Schizosaccharomyces pombe SPAC12G12.07c (Uncharacterized protein C12G12.07c) [Q09871]

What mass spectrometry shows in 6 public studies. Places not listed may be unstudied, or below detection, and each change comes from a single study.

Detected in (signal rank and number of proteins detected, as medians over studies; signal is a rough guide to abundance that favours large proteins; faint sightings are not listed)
  cultured cells	#430 of 1800 (4 studies, 180 to 620)

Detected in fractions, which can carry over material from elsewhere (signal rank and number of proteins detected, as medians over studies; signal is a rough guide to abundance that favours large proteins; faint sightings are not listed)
  cultured cells, culture medium	#200 of 2800 (1 study)

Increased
  fission yeast p41-nmt1:slp1 cells grown in EMM; thiamine (5 h, slp1 repression) vs 0 h: 1.8-fold (n=4)
  fission yeast p41-nmt1:slp1 cells grown in EMM; thiamine (6 h, slp1 repression) vs 0 h: 1.9-fold (n=4)

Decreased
  Schizosaccharomyces pombe whole-cell lysates; phosphate-free medium for 12 h vs before starvation: 1.5-fold
  Schizosaccharomyces pombe whole-cell lysates; phosphate-free medium for 24 h vs before starvation: 2.3-fold
  culture medium of Schizosaccharomyces pombe cells grown in defined synthetic medium for 12 h; phosphate starvation for 12 h vs phosphate-replete medium: 1.9-fold (n=3)